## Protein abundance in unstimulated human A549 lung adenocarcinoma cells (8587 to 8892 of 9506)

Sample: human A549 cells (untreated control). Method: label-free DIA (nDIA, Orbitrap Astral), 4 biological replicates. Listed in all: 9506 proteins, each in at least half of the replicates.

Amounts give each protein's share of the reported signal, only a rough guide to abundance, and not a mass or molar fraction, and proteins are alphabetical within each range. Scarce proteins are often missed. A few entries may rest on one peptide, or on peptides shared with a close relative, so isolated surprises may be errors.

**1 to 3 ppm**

| Symbol | Protein name |
| --- | --- |
| ACAP3 | Arf-GAP with coiled-coil, ANK repeat and PH domain-containing protein 3 |
| AFMID | Kynurenine formamidase |
| AGPAT4 | 1-acyl-sn-glycerol-3-phosphate acyltransferase delta |
| AKIRIN2 | Akirin-2 |
| ALPK1 | Alpha-protein kinase 1 |
| ALPK2 | Alpha-protein kinase 2 |
| AMDHD1 | Probable imidazolonepropionase |
| ANKIB1 | Ankyrin repeat and IBR domain-containing protein 1 |
| ANKRD11 | Ankyrin repeat domain-containing protein 11 |
| ANKRD12 | Ankyrin repeat domain-containing protein 12 |
| AP5B1 | AP-5 complex subunit beta-1 |
| APBA1 | Amyloid-beta A4 precursor protein-binding family A member 1 |
| APBB2 | Amyloid beta precursor protein binding family B member 2 |
| AREL1 | Apoptosis-resistant E3 ubiquitin protein ligase 1 |
| ARFGEF3 | Brefeldin A-inhibited guanine nucleotide-exchange protein 3 |
| ARHGAP39 | Rho GTPase-activating protein 39 |
| ARV1 | Protein ARV1 |
| ASAP3 | Arf-GAP with SH3 domain, ANK repeat and PH domain-containing protein 3 |
| ASNSD1 | Asparagine synthetase domain-containing protein 1 |
| ATG10 | Ubiquitin-like-conjugating enzyme ATG10 |
| ATXN7 | Ataxin-7 |
| B4GALT5 | Beta-1,4-galactosyltransferase 5 |
| BBS5 | BBSome complex member BBS5 |
| BCDIN3D | RNA 5'-monophosphate methyltransferase |
| BLZF1 | Golgin-45 |
| BTBD1 | BTB/POZ domain-containing protein 1 |
| BTBD10 | BTB/POZ domain-containing protein 10 |
| C1QL1 | C1q-related factor |
| C2CD2L | Phospholipid transfer protein C2CD2L |
| C2orf42 | Uncharacterized protein C2orf42 |
| CABLES2 | CDK5 and ABL1 enzyme substrate 2 |
| CACHD1 | VWFA and cache domain-containing protein 1 |
| CACNB2 | Voltage-dependent L-type calcium channel subunit beta-2 |
| CACNG4 | Voltage-dependent calcium channel gamma-4 subunit |
| CADM4 | Cell adhesion molecule 4 |
| CALB2 | Calretinin |
| CARD6 | Caspase recruitment domain-containing protein 6 |
| CCDC126 | Coiled-coil domain-containing protein 126 |
| CCNE1 | G1/S-specific cyclin-E1 |
| CD14 | Monocyte differentiation antigen CD14 |
| CEP63 | Centrosomal protein of 63 kDa |
| CEP89 | Centrosomal protein of 89 kDa |
| CERCAM | Inactive glycosyltransferase 25 family member 3 |
| CES3 | Carboxylesterase 3 |
| CFAP410 | Cilia- and flagella-associated protein 410 |
| CNIH1 | Protein cornichon homolog 1 |
| CNST | Consortin |
| COL1A2 | Collagen alpha-2(I) chain |
| CRLS1 | Cardiolipin synthase (CMP-forming) |
| CRY2 | Cryptochrome-2 |
| DCAF15 | DDB1- and CUL4-associated factor 15 |
| DCLRE1C | Protein artemis |
| DEPTOR | DEP domain-containing mTOR-interacting protein |
| DIXDC1 | Dixin |
| DOT1L | Histone-lysine N-methyltransferase, H3 lysine-79 specific |
| DRAM2 | DNA damage-regulated autophagy modulator protein 2 |
| DSE | Dermatan-sulfate epimerase |
| DUSP14 | Dual specificity protein phosphatase 14 |
| DUSP19 | Dual specificity protein phosphatase 19 |
| EIF4E3 | Eukaryotic translation initiation factor 4E type 3 |
| ELL2 | RNA polymerase II elongation factor ELL2 |
| ENOX2 | Ecto-NOX disulfide-thiol exchanger 2 |
| ENTPD5 | Nucleoside diphosphate phosphatase ENTPD5 |
| ETFRF1 | Electron transfer flavoprotein regulatory factor 1 |
| ETS1 | Protein C-ets-1 |
| EVA1C | Protein eva-1 homolog C |
| EVI5L | EVI5-like protein |
| F3 | Tissue factor |
| FA2H | Fatty acid 2-hydroxylase |
| FAM135A | Protein FAM135A |
| FAM174A | Membrane protein FAM174A |
| FAM200C | Protein FAM200C |
| FAM219B | Protein FAM219B |
| FAM76A | Protein FAM76A |
| FANCC | Fanconi anemia group C protein |
| FANCM | Fanconi anemia group M protein |
| FBXL17 | F-box/LRR-repeat protein 17 |
| FBXO6 | F-box only protein 6 |
| FBXW5 | F-box/WD repeat-containing protein 5 |
| FCHSD1 | F-BAR and double SH3 domains protein 1 |
| FGFR4 | Fibroblast growth factor receptor 4 |
| FGGY | FGGY carbohydrate kinase domain-containing protein |
| FNIP1 | Folliculin-interacting protein 1 |
| FOXO3 | Forkhead box protein O3 |
| FRMD4A | FERM domain-containing protein 4A |
| FUT11 | GDP-fucose protein O-fucosyltransferase 4 |
| FZD5 | Frizzled-5 |
| GAB1 | GRB2-associated-binding protein 1 |
| GABPB2 | GA-binding protein subunit beta-2 |
| GLMP | Glycosylated lysosomal membrane protein |
| GNB5 | Guanine nucleotide-binding protein subunit beta-5 |
| GOLGA6L2 | Golgin subfamily A member 6-like protein 2 |
| GRAMD4 | GRAM domain-containing protein 4 |
| H2BC18/H2BC9 | Histone H2B type 2-F |
| HBP1 | HMG box-containing protein 1 |
| HEMK1 | MTRF1L release factor glutamine methyltransferase |
| HERPUD2 | Homocysteine-responsive endoplasmic reticulum-resident ubiquitin-like domain member 2 protein |
| HEXIM2 | Protein HEXIM2 |
| HMBOX1 | Homeobox-containing protein 1 |
| HOMER2 | Homer protein homolog 2 |
| HOMEZ | Homeobox and leucine zipper protein Homez |
| HOXA3 | Homeobox protein Hox-A3 |
| IER5L | Immediate early response gene 5-like protein |
| IFITM2 | Interferon-induced transmembrane protein 2 |
| IFT43 | Intraflagellar transport protein 43 homolog |
| INSL4 | Early placenta insulin-like peptide |
| IPP | Actin-binding protein IPP |
| IRAK2 | Interleukin-1 receptor-associated kinase-like 2 |
| IRF9 | Interferon regulatory factor 9 |
| KCNN4 | Intermediate conductance calcium-activated potassium channel protein 4 |
| KCTD14 | BTB/POZ domain-containing protein KCTD14 |
| KCTD7 | BTB/POZ domain-containing protein KCTD7 |
| KIAA0753 | Protein moonraker |
| KITLG | Kit ligand |
| KLF10 | Krueppel-like factor 10 |
| KLHL12 | Kelch-like protein 12 |
| KLHL24 | Kelch-like protein 24 |
| LGALS4 | Galectin-4 |
| LIAS | Lipoyl synthase, mitochondrial |
| LIPE | Hormone-sensitive lipase |
| LRP12 | Low-density lipoprotein receptor-related protein 12 |
| LRP5 | Low-density lipoprotein receptor-related protein 5 |
| LRRC49 | Leucine-rich repeat-containing protein 49 |
| LRRK2 | Leucine-rich repeat serine/threonine-protein kinase 2 |
| LSM10 | U7 snRNA-associated Sm-like protein LSm10 |
| LURAP1L | Leucine rich adaptor protein 1-like |
| MAGEF1 | Melanoma-associated antigen F1 |
| MAML3 | Mastermind-like protein 3 |
| MAP3K1 | Mitogen-activated protein kinase kinase kinase 1 |
| MAP3K9 | Mitogen-activated protein kinase kinase kinase 9 |
| MAPK11 | Mitogen-activated protein kinase 11 |
| MEGF8 | Multiple epidermal growth factor-like domains protein 8 |
| MEIOC | Meiosis-specific coiled-coil domain-containing protein MEIOC |
| MEIS1 | Homeobox protein Meis1 |
| METTL18 | Histidine protein methyltransferase 1 homolog |
| METTL25 | Probable methyltransferase-like protein 25 |
| METTL6 | tRNA N(3)-cytidine methyltransferase METTL6 |
| MFSD12 | Major facilitator superfamily domain-containing protein 12 |
| MFSD14B | Hippocampus abundant transcript-like protein 1 |
| MINDY2 | Ubiquitin carboxyl-terminal hydrolase MINDY-2 |
| MITF | Microphthalmia-associated transcription factor |
| MLLT10 | Protein AF-10 |
| MLLT6 | Protein AF-17 |
| MLX | Max-like protein X |
| MRM2 | rRNA methyltransferase 2, mitochondrial |
| MSI1 | RNA-binding protein Musashi homolog 1 |
| MTBP | Mdm2-binding protein |
| MTF1 | Metal regulatory transcription factor 1 |
| MTLN | Mitoregulin |
| MTMR11 | Myotubularin-related protein 11 |
| MTRF1L | Peptide chain release factor 1-like, mitochondrial |
| MYO3A | Myosin-IIIa |
| NCOA1 | Nuclear receptor coactivator 1 |
| NDFIP1 | NEDD4 family-interacting protein 1 |
| NDFIP2 | NEDD4 family-interacting protein 2 |
| NEB | Nebulin |
| NEIL3 | Endonuclease 8-like 3 |
| NINJ1 | Ninjurin-1 |
| NPAS2 | Neuronal PAS domain-containing protein 2 |
| NPHP1 | Nephrocystin-1 |
| NR1D2 | Nuclear receptor subfamily 1 group D member 2 |
| NR4A3 | Nuclear receptor subfamily 4 group A member 3 |
| NRG1 | Pro-neuregulin-1, membrane-bound isoform |
| NRIP1 | Nuclear receptor-interacting protein 1 |
| NRSN2 | Neurensin-2 |
| NRXN3 | Neurexin-3 |
| OGG1 | N-glycosylase/DNA lyase |
| OLFML2A | Olfactomedin-like protein 2A |
| OXCT1 | Succinyl-CoA:3-ketoacid coenzyme A transferase 1, mitochondrial |
| P2RX4 | P2X purinoceptor 4 |
| PABIR2 | PABIR family member 2 |
| PAM | Peptidyl-glycine alpha-amidating monooxygenase |
| PCDH15 | Protocadherin-15 |
| PER1 | Period circadian protein homolog 1 |
| PER2 | Period circadian protein homolog 2 |
| PEX10 | Peroxisome biogenesis factor 10 |
| PHC1 | Polyhomeotic-like protein 1 |
| PHF1 | PHD finger protein 1 |
| PHLPP2 | PH domain leucine-rich repeat-containing protein phosphatase 2 |
| PIGL | N-acetylglucosaminyl-phosphatidylinositol de-N-acetylase |
| PIGN | GPI ethanolamine phosphate transferase 1 |
| PITX2 | Pituitary homeobox 2 |
| PJA2 | E3 ubiquitin-protein ligase Praja-2 |
| PKNOX1 | Homeobox protein PKNOX1 |
| PLCD1 | 1-phosphatidylinositol 4,5-bisphosphate phosphodiesterase delta-1 |
| PLCL2 | Inactive phospholipase C-like protein 2 |
| PLCXD1 | PI-PLC X domain-containing protein 1 |
| PLEKHH3 | Pleckstrin homology domain-containing family H member 3 |
| PMEPA1 | Protein TMEPAI |
| PPP2R5B | Serine/threonine-protein phosphatase 2A 56 kDa regulatory subunit beta isoform |
| PRODH2 | Hydroxyproline dehydrogenase |
| PSEN2 | Presenilin-2 |
| PSRC1 | Proline/serine-rich coiled-coil protein 1 |
| PTTG1 | Securin |
| RAB20 | Ras-related protein Rab-20 |
| RAB36 | Ras-related protein Rab-36 |
| RAB38 | Ras-related protein Rab-38 |
| RASSF3 | Ras association domain-containing protein 3 |
| RBAK | RB-associated KRAB zinc finger protein |
| RBM20 | RNA-binding protein 20 |
| RCAN3 | Calcipressin-3 |
| RESF1 | Retroelement silencing factor 1 |
| RFWD3 | E3 ubiquitin-protein ligase RFWD3 |
| RGL2 | Ral guanine nucleotide dissociation stimulator-like 2 |
| RGS12 | Regulator of G-protein signaling 12 |
| RILPL2 | RILP-like protein 2 |
| RNF167 | E3 ubiquitin-protein ligase RNF167 |
| RNF168 | E3 ubiquitin-protein ligase RNF168 |
| RNF26 | E3 ubiquitin-protein ligase RNF26 |
| RPUSD1 | RNA pseudouridylate synthase domain-containing protein 1 |
| RYBP | RING1 and YY1-binding protein |
| SAMD4A | Protein Smaug homolog 1 |
| SAMD8 | Sphingomyelin synthase-related protein 1 |
| SCARA3 | Scavenger receptor class A member 3 |
| SELENOM | Selenoprotein M |
| SEMA4D | Semaphorin-4D |
| SENP2 | Sentrin-specific protease 2 |
| SENP5 | Sentrin-specific protease 5 |
| SETD6 | N-lysine methyltransferase SETD6 |
| SFT2D1 | Vesicle transport protein SFT2A |
| SGK3 | Serine/threonine-protein kinase Sgk3 |
| SHQ1 | Protein SHQ1 homolog |
| SIK1B | Putative serine/threonine-protein kinase SIK1B |
| SIM2 | Single-minded homolog 2 |
| SIPA1L2 | Signal-induced proliferation-associated 1-like protein 2 |
| SLC19A2 | Thiamine transporter 1 |
| SLC1A1 | Excitatory amino acid transporter 3 |
| SLC25A28 | Mitoferrin-2 |
| SLC25A30 | Kidney mitochondrial carrier protein 1 |
| SLC29A2 | Equilibrative nucleoside transporter 2 |
| SLC29A3 | Equilibrative nucleoside transporter 3 |
| SLC45A4 | Solute carrier family 45 member 4 |
| SMIM1 | Small integral membrane protein 1 |
| SNAPC1 | snRNA-activating protein complex subunit 1 |
| SNAPC3 | snRNA-activating protein complex subunit 3 |
| SNRNP48 | U11/U12 small nuclear ribonucleoprotein 48 kDa protein |
| SOS2 | Son of sevenless homolog 2 |
| SPRTN | DNA-dependent metalloprotease SPRTN |
| SRCIN1 | SRC kinase signaling inhibitor 1 |
| SREBF2 | Sterol regulatory element-binding protein 2 |
| SRSF8 | Serine/arginine-rich splicing factor 8 |
| SSX2IP | Afadin- and alpha-actinin-binding protein |
| ST6GALNAC4 | Alpha-N-acetyl-neuraminyl-2,3-beta-galactosyl-1,3-N-acetyl-galactosaminide alpha-2,6-sialyltransferase |
| SUPT3H | Transcription initiation protein SPT3 homolog |
| SWI5 | DNA repair protein SWI5 homolog |
| SYDE1 | Rho GTPase-activating protein SYDE1 |
| SYT17 | Synaptotagmin-17 |
| TAB3 | TGF-beta-activated kinase 1 and MAP3K7-binding protein 3 |
| TADA2A | Transcriptional adapter 2-alpha |
| TAF1B | TATA box-binding protein-associated factor RNA polymerase I subunit B |
| TBC1D16 | TBC1 domain family member 16 |
| THSD7A | Thrombospondin type-1 domain-containing protein 7A |
| TINF2 | TERF1-interacting nuclear factor 2 |
| TLL2 | Tolloid-like protein 2 |
| TM4SF18 | Transmembrane 4 L6 family member 18 |
| TMCO4 | Transmembrane and coiled-coil domain-containing protein 4 |
| TMEM183A | Transmembrane protein 183A |
| TMEM219 | Insulin-like growth factor-binding protein 3 receptor |
| TMEM238 | Transmembrane protein 238 |
| TMEM242 | Transmembrane protein 242 |
| TMEM53 | Transmembrane protein 53 |
| TMEM62 | Transmembrane protein 62 |
| TMEM98 | Transmembrane protein 98 |
| TMOD1 | Tropomodulin-1 |
| TNFAIP1 | BTB/POZ domain-containing adapter for CUL3-mediated RhoA degradation protein 2 |
| TNIP2 | TNFAIP3-interacting protein 2 |
| TOMM40L | Mitochondrial import receptor subunit TOM40B |
| TRAF1 | TNF receptor-associated factor 1 |
| TRAIP | E3 ubiquitin-protein ligase TRAIP |
| TRANK1 | TPR and ankyrin repeat-containing protein 1 |
| TRIM39 | E3 ubiquitin-protein ligase TRIM39 |
| TRIM44 | Tripartite motif-containing protein 44 |
| TRIM68 | E3 ubiquitin-protein ligase TRIM68 |
| TRMT12 | tRNA wybutosine-synthesizing protein 2 homolog |
| TRMT44 | Probable tRNA (uracil-O(2)-)-methyltransferase |
| TROAP | Tastin |
| TTC8 | Tetratricopeptide repeat protein 8 |
| TTLL4 | Tubulin monoglutamylase TTLL4 |
| TUBD1 | Tubulin delta chain |
| TUBE1 | Tubulin epsilon chain |
| UBE2F | NEDD8-conjugating enzyme UBE2F |
| UBN2 | Ubinuclein-2 |
| ULBP3 | UL16-binding protein 3 |
| USP37 | Ubiquitin carboxyl-terminal hydrolase 37 |
| VSIG10 | V-set and immunoglobulin domain-containing protein 10 |
| VSIG10L | V-set and immunoglobulin domain-containing protein 10-like |
| VSIR | V-type immunoglobulin domain-containing suppressor of T-cell activation |
| WDFY2 | WD repeat and FYVE domain-containing protein 2 |
| WHR1 | Winged helix repair factor 1 |
| WNT7B | Protein Wnt-7b |
| ZBED5 | Zinc finger BED domain-containing protein 5 |
| ZBED6 | Zinc finger BED domain-containing protein 6 |
| ZBTB20 | Zinc finger and BTB domain-containing protein 20 |
| ZBTB45 | Zinc finger and BTB domain-containing protein 45 |
| ZDHHC21 | Palmitoyltransferase ZDHHC21 |
| ZEB2 | Zinc finger E-box-binding homeobox 2 |
| ZNF22 | Zinc finger protein 22 |
| ZNF277 | Zinc finger protein 277 |
| ZNF330 | Zinc finger protein 330 |
| ZNF518A | Zinc finger protein 518A |
| ZNF580 | Zinc finger protein 580 |
| ZNF639 | Zinc finger protein 639 |
| ZNF689 | Zinc finger protein 689 |
| ZNF783 | Zinc finger protein 783 |
| ZNF827 | Zinc finger protein 827 |
| ZRANB3 | DNA annealing helicase and endonuclease ZRANB3 |